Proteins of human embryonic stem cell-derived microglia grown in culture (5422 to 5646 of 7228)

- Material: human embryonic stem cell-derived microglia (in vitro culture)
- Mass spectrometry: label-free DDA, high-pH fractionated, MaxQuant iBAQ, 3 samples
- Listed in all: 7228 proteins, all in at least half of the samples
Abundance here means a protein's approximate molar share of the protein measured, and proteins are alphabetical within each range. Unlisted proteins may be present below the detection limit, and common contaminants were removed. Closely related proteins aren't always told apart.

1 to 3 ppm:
gene	protein_name
ABCC10	ATP-binding cassette sub-family C member 10
ABCC5	ATP-binding cassette sub-family C member 5
ABL1	Tyrosine-protein kinase ABL1
ACAD10	Acyl-CoA dehydrogenase family member 10
ADNP	Activity-dependent neuroprotector homeobox protein
AKR1B10	Aldo-keto reductase family 1 member B10
ALAS1	5-aminolevulinate synthase, non-specific, mitochondrial
ALKBH7	Alpha-ketoglutarate-dependent dioxygenase alkB homolog 7, mitochondrial
AMT	Aminomethyltransferase, mitochondrial
ANKRD17	Ankyrin repeat domain-containing protein 17
ANTKMT	Adenine nucleotide translocase lysine N-methyltransferase
ARHGAP6	Rho GTPase-activating protein 6
ARID2	AT-rich interactive domain-containing protein 2
ARL6	ADP-ribosylation factor-like protein 6
ASRGL1	Isoaspartyl peptidase/L-asparaginase
ATL1	Atlastin-1
ATM	Serine-protein kinase ATM
ATP11B	Phospholipid-transporting ATPase IF
ATP2A3	Sarcoplasmic/endoplasmic reticulum calcium ATPase 3
ATP5PF	ATP synthase peripheral stalk subunit F6, mitochondrial
AZGP1	Zinc-alpha-2-glycoprotein
BACH1	Transcription regulator protein BACH1
BAZ1B	Tyrosine-protein kinase BAZ1B
BCL2L1	Bcl-2-like protein 1
BET1L	BET1-like protein
BSDC1	BSD domain-containing protein 1
C1orf122	Uncharacterized protein C1orf122
CA13	Carbonic anhydrase 13
CAAP1	Caspase activity and apoptosis inhibitor 1
CABLES1	CDK5 and ABL1 enzyme substrate 1
CACTIN	Splicing factor Cactin
CALCOCO1	Calcium-binding and coiled-coil domain-containing protein 1
CAMLG	Guided entry of tail-anchored proteins factor CAMLG
CASP10	Caspase-10
CBLB	E3 ubiquitin-protein ligase CBL-B
CBLL1	E3 ubiquitin-protein ligase Hakai
CCDC32	Coiled-coil domain-containing protein 32
CCND3	G1/S-specific cyclin-D3
CCNDBP1	Cyclin-D1-binding protein 1
CD83	CD83 antigen
CDK12	Cyclin-dependent kinase 12
CDR2	Cerebellar degeneration-related protein 2
CFD	Complement factor D
CHAMP1	Chromosome alignment-maintaining phosphoprotein 1
CLP1	Polyribonucleotide 5'-hydroxyl-kinase Clp1
COX18	Cytochrome c oxidase assembly protein COX18, mitochondrial
CPD	Carboxypeptidase D
CPTP	Ceramide-1-phosphate transfer protein
DAPP1	Dual adapter for phosphotyrosine and 3-phosphotyrosine and 3-phosphoinositide
DDHD1	Phospholipase DDHD1
DDHD2	Triacylglycerol hydrolase DDHD2
DESI2	Deubiquitinase DESI2
DIDO1	Death-inducer obliterator 1
DNMBP	Dynamin-binding protein
DSC2	Desmocollin-2
DTNB	Dystrobrevin beta
DTWD2	tRNA-uridine aminocarboxypropyltransferase 2
DUS2	tRNA-dihydrouridine(20) synthase [NAD(P)+]-like
ECD	Protein ecdysoneless homolog
EDEM3	ER degradation-enhancing alpha-mannosidase-like protein 3
EIF4EBP2	Eukaryotic translation initiation factor 4E-binding protein 2
ERCC1	DNA excision repair protein ERCC-1
ERCC5	DNA excision repair protein ERCC-5
FABP5P3	Putative fatty acid-binding protein 5-like protein 3
FAM20B	Glycosaminoglycan xylosylkinase
FBXL18	F-box/LRR-repeat protein 18
FBXL20	F-box/LRR-repeat protein 20
FBXO45	F-box/SPRY domain-containing protein 1
FCHSD2	F-BAR and double SH3 domains protein 2
FDX2	Ferredoxin-2, mitochondrial
FLI1	Friend leukemia integration 1 transcription factor
FLNC	Filamin-C
FPGT	Fucose-1-phosphate guanylyltransferase
FTSJ1	tRNA (cytidine(32)/guanosine(34)-2'-O)-methyltransferase
FURIN	Furin
GAB2	GRB2-associated-binding protein 2
GEMIN4	Gem-associated protein 4
GIMAP2	GTPase IMAP family member 2
GIMAP6	GTPase IMAP family member 6
GLCE	D-glucuronyl C5-epimerase
GLDN	Gliomedin
GPR137B	Integral membrane protein GPR137B
GRK6	G protein-coupled receptor kinase 6
GXYLT1	Glucoside xylosyltransferase 1
HECA	Headcase protein homolog
HMCES	Abasic site processing protein HMCES
HPF1	Histone PARylation factor 1
HS3ST3B1/HS3ST3A1	Heparan sulfate glucosamine 3-O-sulfotransferase 3B1
HTRA4	Serine protease HTRA4
HYCC1	Hyccin
ILRUN	Protein ILRUN
INTS2	Integrator complex subunit 2
INTS7	Integrator complex subunit 7
IPO8	Importin-8
IRAK3	Interleukin-1 receptor-associated kinase 3
ITGA3	Integrin alpha-3
KIF3B	Kinesin-like protein KIF3B
KIF3C	Kinesin-like protein KIF3C
KPTN	KICSTOR complex protein kaptin
LMF1	Lipase maturation factor 1
LONP2	Lon protease homolog 2, peroxisomal
LPIN2	Phosphatidate phosphatase LPIN2
LRATD2	Protein LRATD2
LTC4S	Leukotriene C4 synthase
MAN2A2	Alpha-mannosidase 2x
MAP10	Microtubule-associated protein 10
MAPK8	Mitogen-activated protein kinase 8
MAPKBP1	Mitogen-activated protein kinase-binding protein 1
MAU2	MAU2 chromatid cohesion factor homolog
MED23	Mediator of RNA polymerase II transcription subunit 23
MINDY1	Ubiquitin carboxyl-terminal hydrolase MINDY-1
MINPP1	Multiple inositol polyphosphate phosphatase 1
MMP1	Interstitial collagenase
MMRN1	Multimerin-1
MORF4L2	Mortality factor 4-like protein 2
MPO	Myeloperoxidase
MRS2	Magnesium transporter MRS2 homolog, mitochondrial
MTG2	Mitochondrial ribosome-associated GTPase 2
MTMR3	Phosphatidylinositol-3,5-bisphosphate 3-phosphatase MTMR3
MTRF1	Peptide chain release factor 1, mitochondrial
MYCBP2	E3 ubiquitin-protein ligase MYCBP2
NDST1	Bifunctional heparan sulfate N-deacetylase/N-sulfotransferase 1
NEDD1	Protein NEDD1
NEDD4	E3 ubiquitin-protein ligase NEDD4
NEDD4L	E3 ubiquitin-protein ligase NEDD4-like
NF1	Neurofibromin
NFKBIE	NF-kappa-B inhibitor epsilon
NFX1	Transcriptional repressor NF-X1
NHEJ1	Non-homologous end-joining factor 1
NIPBL	Nipped-B-like protein
NOL12	Nucleolar protein 12
NUBPL	Iron-sulfur cluster transfer protein NUBPL
OFD1	Centriole and centriolar satellite protein OFD1
OGFOD2	2-oxoglutarate and iron-dependent oxygenase domain-containing protein 2
OGFOD3	2-oxoglutarate and iron-dependent oxygenase domain-containing protein 3
PACC1	Proton-activated chloride channel
PALS1	Protein PALS1
PARG	Poly(ADP-ribose) glycohydrolase
PAXBP1	PAX3- and PAX7-binding protein 1
PBRM1	Protein polybromo-1
PCF11	Pre-mRNA cleavage complex 2 protein Pcf11
PICK1	PRKCA-binding protein
PIGG	GPI ethanolamine phosphate transferase 2, catalytic subunit
PIK3C2A	Phosphatidylinositol 4-phosphate 3-kinase C2 domain-containing subunit alpha
PIK3R2	Phosphatidylinositol 3-kinase regulatory subunit beta
PJA2	E3 ubiquitin-protein ligase Praja-2
PLCL2	Inactive phospholipase C-like protein 2
PLEKHM1	Pleckstrin homology domain-containing family M member 1
POLR2I	DNA-directed RNA polymerase II subunit RPB9
POLR3GL	DNA-directed RNA polymerase III subunit RPC7-like
POLR3H	DNA-directed RNA polymerase III subunit RPC8
POLRMT	DNA-directed RNA polymerase, mitochondrial
PREPL	Prolyl endopeptidase-like
PRIM2	DNA primase large subunit
PSD3	PH and SEC7 domain-containing protein 3
PTK2	Focal adhesion kinase 1
PUS10	tRNA pseudouridine synthase Pus10
PUSL1	tRNA pseudouridine synthase-like 1
PYCR3	Pyrroline-5-carboxylate reductase 3
RAB6B	Ras-related protein Rab-6B
RASA4/RASA4B	Ras GTPase-activating protein 4
RBM12B	RNA-binding protein 12B
RBMS2	RNA-binding motif, single-stranded-interacting protein 2
RCE1	CAAX prenyl protease 2
RELB	Transcription factor RelB
RFFL	E3 ubiquitin-protein ligase rififylin
RIT1	GTP-binding protein Rit1
RNPEPL1	Aminopeptidase RNPEPL1
RPRD1A	Regulation of nuclear pre-mRNA domain-containing protein 1A
RUSF1	RUS family member 1
SAMD9L	Sterile alpha motif domain-containing protein 9-like
SCIMP	SLP adapter and CSK-interacting membrane protein
SCYL3	Protein-associating with the carboxyl-terminal domain of ezrin
SDAD1	Protein SDA1 homolog
SEMA7A	Semaphorin-7A
SFXN5	Sideroflexin-5
SGF29	SAGA-associated factor 29
SLC25A26	Mitochondrial S-adenosylmethionine carrier protein
SLC35B1	Solute carrier family 35 member B1
SLC35F2	Solute carrier family 35 member F2
SLC43A3	Equilibrative nucleobase transporter 1
SLC7A6OS	Probable RNA polymerase II nuclear localization protein SLC7A6OS
SLC9A7	Sodium/hydrogen exchanger 7
SOCS6	Suppressor of cytokine signaling 6
SOS1	Son of sevenless homolog 1
SPECC1L	Cytospin-A
SREK1IP1	Protein SREK1IP1
SYNJ1	Synaptojanin-1
TACC3	Transforming acidic coiled-coil-containing protein 3
TAF10	Transcription initiation factor TFIID subunit 10
TAF12	Transcription initiation factor TFIID subunit 12
TAF9	Transcription initiation factor TFIID subunit 9
TAOK2	Serine/threonine-protein kinase TAO2
TASOR	Protein TASOR
TBC1D7	TBC1 domain family member 7
TELO2	Telomere length regulation protein TEL2 homolog
TEP1	Telomerase protein component 1
TFE3	Transcription factor E3
TMEM143	Transmembrane protein 143
TMEM177	Transmembrane protein 177
TMEM51	Transmembrane protein 51
TMEM87A	Transmembrane protein 87A
TMTC3	Protein O-mannosyl-transferase TMTC3
TNFAIP8L1	Tumor necrosis factor alpha-induced protein 8-like protein 1
TNIP1	TNFAIP3-interacting protein 1
TRAF1	TNF receptor-associated factor 1
TRAF2	TNF receptor-associated factor 2
TRIM13	E3 ubiquitin-protein ligase TRIM13
TRIM5	Tripartite motif-containing protein 5
TRMT11	tRNA (guanine(10)-N(2))-methyltransferase TRMT11
TRPT1	tRNA 2'-phosphotransferase 1
TTC5	Tetratricopeptide repeat protein 5
TTL	Tubulin--tyrosine ligase
UNC13D	Protein unc-13 homolog D
USP33	Ubiquitin carboxyl-terminal hydrolase 33
UTP25	U3 small nucleolar RNA-associated protein 25 homolog
VARS2	Valine--tRNA ligase, mitochondrial
VEZT	Vezatin
VRK2	Serine/threonine-protein kinase VRK2
WDFY2	WD repeat and FYVE domain-containing protein 2
ZBTB8OS	Protein archease
ZC3H7B	Zinc finger CCCH domain-containing protein 7B
ZC3H8	Zinc finger CCCH domain-containing protein 8
ZFP36L1	mRNA decay activator protein ZFP36L1
ZNF384	Zinc finger protein 384